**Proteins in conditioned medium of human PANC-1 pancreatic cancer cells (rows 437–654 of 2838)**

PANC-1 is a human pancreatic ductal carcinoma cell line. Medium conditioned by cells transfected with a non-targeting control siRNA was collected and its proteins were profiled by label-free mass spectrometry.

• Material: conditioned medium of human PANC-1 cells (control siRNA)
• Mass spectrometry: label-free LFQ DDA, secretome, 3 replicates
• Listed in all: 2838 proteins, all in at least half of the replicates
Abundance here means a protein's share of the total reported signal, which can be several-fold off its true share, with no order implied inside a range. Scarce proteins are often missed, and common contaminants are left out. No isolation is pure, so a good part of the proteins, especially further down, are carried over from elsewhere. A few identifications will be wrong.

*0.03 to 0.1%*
• ADGRE5 [usual location: cell membrane and secreted]
• ADH5 [usual location: cytoplasm]
• AHNAK2 [usual location: nucleus]
• APEX1 [usual location: nucleus and nucleolus]
• API5 [usual location: nucleus and cytoplasm]
• ARCN1 [usual location: cytoplasm and Golgi]
• B4GAT1 [usual location: Golgi]
• BAG3 [usual location: nucleus and cytoplasm]
• CAPNS1 [usual location: cytoplasm and cell membrane]
• CFL2 [usual location: nucleus and cytoplasm]
• COL1A1 [usual location: secreted and extracellular space]
• COL7A1 [usual location: secreted and extracellular space]
• COPG1 [usual location: cytoplasm and Golgi]
• CRIP1
• CRK [usual location: cytoplasm and cell membrane]
• CSRP1 [usual location: nucleus]
• CTSA [usual location: lysosome]
• DARS1 [usual location: cytoplasm and cytosol]
• DNM1L [usual location: cytoplasm and cytosol]
• EFHD2 [usual location: membrane raft]
• EIF2S1 [usual location: cytoplasm and stress granule]
• EIF3C/EIF3CL [usual location: cytoplasm]
• EIF3G [usual location: cytoplasm and nucleus]
• EIF3J [usual location: cytoplasm]
• EIF5B [usual location: cytoplasm]
• EIF6 [usual location: cytoplasm and nucleus]
• ELOB [usual location: nucleus]
• FAT1 [usual location: cell membrane and nucleus]
• FLRT2 [usual location: cell membrane and endoplasmic reticulum]
• FN1 [usual location: secreted and extracellular space]
• FUS [usual location: nucleus]
• GALNT7 [usual location: Golgi]
• GLA [usual location: lysosome]
• GRB2 [usual location: nucleus and cytoplasm]
• H3-7 [usual location: nucleus and chromosome]
• HINT1 [usual location: cytoplasm and nucleus]
• HNRNPA3 [usual location: nucleus]
• IGF2 [usual location: secreted]
• ILF3 [usual location: nucleus and nucleolus]
• IPO9 [usual location: cytoplasm and nucleus]
• ISYNA1 [usual location: cytoplasm]
• ITGA6 [usual location: cell membrane]
• ITGB1 [usual location: cell membrane and cell projection]
• JPT1 [usual location: nucleus and cytoplasm]
• KARS1 [usual location: cytoplasm and cytosol]
• LAMB2 [usual location: secreted and extracellular space]
• LASP1 [usual location: cytoplasm and cell cortex]
• LGMN [usual location: lysosome]
• MAT2A
• MYL12A/MYL12B/MYL9
• NARS1 [usual location: cytoplasm]
• NT5DC1
• NUDT5 [usual location: nucleus]
• PAFAH1B2 [usual location: cytoplasm]
• PAM [usual location: cytoplasmic vesicle and secretory vesicle membrane]
• PEPD
• PFDN2 [usual location: nucleus and cytoplasm]
• PLOD2 [usual location: rough endoplasmic reticulum membrane]
• PLS1 [usual location: cytoplasm and cell projection]
• PRDX5 [usual location: mitochondrion and cytoplasm]
• PROS1 [usual location: secreted]
• PSMB4 [usual location: cytoplasm and nucleus]
• PSMB6 [usual location: cytoplasm and nucleus]
• PSMB7 [usual location: cytoplasm and nucleus]
• PSMD1
• PSME2
• PTGES3 [usual location: cytoplasm]
• PUF60 [usual location: nucleus]
• QSOX2 [usual location: membrane and secreted]
• RAB1A [usual location: Golgi and endoplasmic reticulum]
• RBMX [usual location: nucleus]
• ROBO1 [usual location: cell membrane and cell projection]
• RPA1 [usual location: nucleus and pml body]
• RPS19 [usual location: cytoplasm and nucleus]
• RPS21 [usual location: cytoplasm and cytosol]
• RRBP1 [usual location: endoplasmic reticulum]
• SAE1 [usual location: nucleus]
• SEPTIN9 [usual location: cytoplasm and cytoskeleton]
• SERPINB6 [usual location: cytoplasm]
• SNRNP200 [usual location: nucleus]
• STRAP [usual location: cytoplasm and nucleus]
• TNPO1 [usual location: cytoplasm and nucleus]
• TPD52
• UBQLN1 [usual location: cytoplasm and nucleus]
• UGP2 [usual location: cytoplasm]
• WARS1 [usual location: cytoplasm]
• YBX1 [usual location: cytoplasm and nucleus]

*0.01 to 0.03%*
• AARS1 [usual location: cytoplasm and nucleus]
• ACAT2 [usual location: cytoplasm and cytosol]
• ACOT7 [usual location: cytoplasm and cytosol]
• ADAM9 [usual location: cell membrane and secreted]
• AIMP1 [usual location: nucleus and cytoplasm]
• ALCAM [usual location: cell membrane and cell projection]
• ALYREF [usual location: nucleus and cytoplasm]
• ANXA5
• AP2A1 [usual location: cell membrane and membrane]
• AP2A2 [usual location: cell membrane and membrane]
• APEH [usual location: cytoplasm]
• ARPC3 [usual location: cytoplasm and cytoskeleton]
• ARPC4 [usual location: cytoplasm and cytoskeleton]
• ARPC5 [usual location: cytoplasm and cytoskeleton]
• ATP6AP2 [usual location: endoplasmic reticulum and lysosome]
• BTD [usual location: secreted and extracellular space]
• CAPN1 [usual location: cytoplasm and cell membrane]
• CAT [usual location: peroxisome]
• CBR1 [usual location: cytoplasm]
• CD70 [usual location: cell membrane]
• CD81 [usual location: cell membrane and basolateral cell membrane]
• CD9 [usual location: cell membrane and membrane]
• CDCP1 [usual location: cell membrane and secreted]
• CIAPIN1 [usual location: cytoplasm and nucleus]
• CKAP5 [usual location: cytoplasm and cytoskeleton]
• CMPK1 [usual location: nucleus and cytoplasm]
• COPB2 [usual location: cytoplasm and cytosol]
• COPS4 [usual location: cytoplasm and nucleus]
• CORO1B [usual location: cytoplasm and cytoskeleton]
• CRKL
• CTSL [usual location: lysosome and apical cell membrane]
• DBNL [usual location: cytoplasm and cytoskeleton]
• DCTN1 [usual location: cytoplasm and cytoskeleton]
• DCTPP1 [usual location: mitochondrion and nucleus]
• DDAH2 [usual location: cytoplasm and mitochondrion]
• DDX17 [usual location: nucleus and nucleolus]
• DHX9 [usual location: nucleus and nucleoplasm]
• DNAJC9 [usual location: nucleus and cytoplasm]
• DYNC1I2 [usual location: cytoplasm and cytoskeleton]
• EEA1 [usual location: cytoplasm and early endosome membrane]
• EEF1A2 [usual location: endoplasmic reticulum]
• EIF2A
• EIF3H [usual location: cytoplasm]
• EIF3I [usual location: cytoplasm]
• EIF3L [usual location: cytoplasm]
• ENO2 [usual location: cytoplasm and cell membrane]
• EPHA2 [usual location: cell membrane and cell projection]
• EPHB2 [usual location: cell membrane and cell projection]
• FDPS [usual location: cytoplasm]
• FH [usual location: mitochondrion and cytoplasm]
• FSTL3 [usual location: secreted and nucleus]
• GALNS [usual location: lysosome]
• GMFB
• GPC1 [usual location: cell membrane and endosome]
• GSPT1
• GSR [usual location: mitochondrion and cytoplasm]
• H1-4/H1-2/H1-3 [usual location: nucleus and chromosome]
• HNRNPF [usual location: nucleus and nucleoplasm]
• HNRNPR [usual location: nucleus and microsome]
• HPCAL1 [usual location: membrane]
• HSP90AB4P [usual location: cytoplasm]
• HSPA9 [usual location: mitochondrion and nucleus]
• HSPE1 [usual location: mitochondrion]
• HUWE1 [usual location: cytoplasm and nucleus]
• IGFBP6 [usual location: secreted]
• ILF2 [usual location: nucleus and nucleolus]
• ITGA2 [usual location: membrane]
• JPT2 [usual location: cytoplasm and nucleus]
• KHDRBS1 [usual location: nucleus and cytoplasm]
• KPNA4 [usual location: cytoplasm and nucleus]
• LGALS3BP [usual location: secreted and extracellular space]
• LMAN2 [usual location: endoplasmic reticulum and Golgi]
• LSR [usual location: cell membrane and cell junction]
• LTBP1 [usual location: secreted and extracellular space]
• MCM3 [usual location: nucleus and chromosome]
• MDH2 [usual location: mitochondrion]
• MET [usual location: membrane and secreted]
• MFGE8 [usual location: membrane and secreted]
• MICB [usual location: cell membrane]
• MOB4 [usual location: cytoplasm and perinuclear region]
• NOMO3/NOMO2 [usual location: endoplasmic reticulum]
• NRP1 [usual location: secreted and mitochondrion]
• NT5E [usual location: cell membrane]
• PACSIN2 [usual location: cytoplasm and cytoskeleton]
• PARP1 [usual location: chromosome and nucleus]
• PFDN6
• PGM3
• PRKAR1A [usual location: cell membrane]
• PRMT1 [usual location: nucleus and nucleoplasm]
• PRPF8 [usual location: nucleus]
• PRSS23 [usual location: secreted]
• PSMB2 [usual location: cytoplasm and nucleus]
• PSMB3 [usual location: cytoplasm and nucleus]
• PSMC3 [usual location: cytoplasm and nucleus]
• QARS1 [usual location: cytoplasm and cytosol]
• QPCT [usual location: secreted]
• RAI1 [usual location: cytoplasm and nucleus]
• RANBP1
• RBM8A [usual location: nucleus and cytoplasm]
• RCC2 [usual location: nucleus and nucleolus]
• RPE
• RPS3 [usual location: cytoplasm and nucleus]
• RPS3A [usual location: cytoplasm and nucleus]
• RPS7 [usual location: cytoplasm and cytoskeleton]
• RTRAF [usual location: nucleus and cytoplasm]
• RUVBL1 [usual location: nucleus and nucleoplasm]
• SEPTIN2
• SEPTIN7 [usual location: cytoplasm and chromosome]
• SF3B2 [usual location: nucleus]
• SF3B3 [usual location: nucleus]
• SGTA [usual location: cytoplasm and nucleus]
• SNU13 [usual location: nucleus and nucleolus]
• SNX12 [usual location: membrane]
• SPINT2 [usual location: cell membrane and cytoplasm]
• SUGT1 [usual location: cytoplasm and nucleus]
• SUSD5 [usual location: membrane]
• TAF15 [usual location: nucleus and cytoplasm]
• TFG [usual location: endoplasmic reticulum]
• TMA7/TMA7B
• TMPO [usual location: nucleus and chromosome]
• TNFRSF12A [usual location: membrane]
• TUBB3 [usual location: cytoplasm and cytoskeleton]
• TWF1 [usual location: cytoplasm and cytoskeleton]
• TXNL1 [usual location: cytoplasm and nucleus]
• UAP1 [usual location: cytoplasm and cytosol]
• UBR4 [usual location: cytoplasm and cytoskeleton]
• USP5 [usual location: cytoplasm and stress granule]
• VAPA [usual location: endoplasmic reticulum and cell membrane]
• VASP [usual location: cytoplasm and cytoskeleton]
• VPS35 [usual location: cytoplasm and membrane]
• VWA1 [usual location: secreted and extracellular space]